Pwwp2b (PWWP domain-containing protein 2B) in Mus musculus [E9Q9M8]

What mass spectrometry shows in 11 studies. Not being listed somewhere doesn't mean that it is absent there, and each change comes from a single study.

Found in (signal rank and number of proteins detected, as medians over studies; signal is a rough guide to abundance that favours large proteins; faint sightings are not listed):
• Hepa 1-6 cells; #2600 of 6100 (2 studies, 2500 to 2800)
• kidney glomerulus; #4400 of 8800 (1 study)
• muscle stem cells; #4400 of 6900 (1 study)
• hepatoma cells; #5000 of 8600 (1 study)
• glomeruli; #6700 of 9700 (1 study)

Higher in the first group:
• livers of adult female mice after 24 h fasting | hepatocyte Tsc1 knockout vs wild type | 1.4× (n=4)
• livers of adult female mice after 24 h fasting | hepatocyte Tsc1 knockout with RagA GTP vs wild type | 1.5× (n=4)
• cultured primary mouse mast cells | IL-4 vs untreated | 1.6× (n=4)

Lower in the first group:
• mouse Hepa1-6 hepatoma cells | 6-AN/Cys@ZIF-8 (24 h) vs untreated | 1.9× (n=4)

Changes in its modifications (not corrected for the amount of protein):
• S210 phosphorylation (E9Q9M8): mouse 3T3-L1 adipocytes differentiated in culture | insulin (100 nM, 10 min) vs no insulin, in control cells | 3.7× higher (n=6)
• S210 phosphorylation (E9Q9M8): mouse 3T3-L1 adipocytes differentiated in culture | insulin (100 nM, 10 min) vs no insulin, in dexamethasone-treated cells | 2.1× higher (n=4)
• S210 phosphorylation (E9Q9M8): mouse 3T3-L1 adipocytes differentiated in culture | insulin (100 nM, 10 min) vs no insulin, in TNF-treated cells | 2.6× higher (n=4)
• S210 phosphorylation (E9Q9M8): mouse 3T3-L1 adipocytes differentiated in culture | insulin (100 nM, 10 min) vs no insulin, in MPQ-treated cells | 4.3× higher (n=4); this study has 5 more such comparisons
• S210 phosphorylation (E9Q9M8): ULK1/ULK2 double knockout mouse embryonic fibroblasts | HBSS starvation (1 h) vs fed DMEM, in ULK1-re-expressing cells | 2.3× lower (n=5)
• S254 phosphorylation (E9Q9M8): quiescent primary lung fibroblasts from mice, grown to confluence in culture | 450 mOsm/l medium vs 350 mOsm/l control, both at 37 °C | 1.7× lower (n=2)